== PYGB Alpha-1,4 glucan phosphorylase, Macaca fascicularis [A0A2K5TPE2] ==

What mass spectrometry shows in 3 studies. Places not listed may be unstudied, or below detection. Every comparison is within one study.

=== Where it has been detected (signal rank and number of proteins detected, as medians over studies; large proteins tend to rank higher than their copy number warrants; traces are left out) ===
spinal cord — no. 55 of 5200 (1 study)
cerebral cortex — no. 85 of 5300 (1 study)
liver — no. 140 of 4300 (1 study)

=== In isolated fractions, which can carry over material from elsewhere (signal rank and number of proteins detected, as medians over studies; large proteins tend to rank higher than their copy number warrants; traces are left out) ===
cerebral cortex, synaptosomes — no. 340 of 7900 (1 study)